**PA3273 (Transcriptional regulator), Pseudomonas aeruginosa**

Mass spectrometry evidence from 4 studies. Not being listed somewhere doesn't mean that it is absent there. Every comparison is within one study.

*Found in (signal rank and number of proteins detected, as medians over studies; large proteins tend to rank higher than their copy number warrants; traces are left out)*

cultured cells [rank 1900 of 3800 (2 studies, 1600 to 2200)]

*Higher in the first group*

hydrogen peroxide (2 h) vs untreated 2 h control [Pseudomonas aeruginosa clinical isolate LESB58 grown in cation-adjusted Mueller-Hinton broth]: 1.9x (n=4)
10 µM D3 vs DMSO [Pseudomonas aeruginosa PAO1 cells]: 3.1x (n=4)